# rpsC – Small ribosomal subunit protein uS3 in Bacillus subtilis

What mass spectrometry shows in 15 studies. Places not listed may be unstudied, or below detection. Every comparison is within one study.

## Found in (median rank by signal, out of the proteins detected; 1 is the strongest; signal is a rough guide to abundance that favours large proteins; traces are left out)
• pellicle biofilm	rank 23 of 2500 (1 study)
• cultured cells	rank 38 of 1600 (9 studies, middle half 14 to 60)
• spores	rank 60 of 1500 (2 studies, 51 to 70)
• spores and germinating cells	rank 300 of 1500 (1 study)

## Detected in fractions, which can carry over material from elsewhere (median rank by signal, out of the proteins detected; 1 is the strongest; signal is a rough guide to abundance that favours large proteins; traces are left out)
• cultured cells, cytosol	rank 26 of 930 (2 studies, 20 to 32)
• cultured cells, soluble fraction	rank 86 of 1700 (1 study)

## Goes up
• 75 g/L surfactin (10 min) vs untreated, in Bacillus subtilis strain 168 (KM0) cells grown in mineral salt medium: 1.6x (n=3)
• ymcA deletion vs wild type, before heat shock, in Bacillus subtilis cultures grown in LB medium at 37 °C: 1.8x (n=3)

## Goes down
• 3% ethanol (60 min) vs untreated, in stressosome deletion strain, in Bacillus subtilis PY79 cells with clean deletion of rsbRA-rsbS and all other stressosome components: 1.6x (n=3)
• 3% ethanol (60 min) vs untreated, in rsbRA/rsbS stop-codon strain, in Bacillus subtilis PY79 cells with stop codons in rsbRA and rsbS and deletion of other stressosome components: 1.6x (n=3)
• 60 min at 54 °C vs before heat shock, ymcA deletion, in Bacillus subtilis cultures grown in LB medium at 37 °C: 1.8x (n=3)
• transition phase vs late exponential phase, wild type, in Bacillus subtilis 168 cells grown in LB: 2.3x (n=4)
• transition phase vs late exponential phase, ymcA deletion, in Bacillus subtilis 168 cells grown in LB: 1.6x (n=4)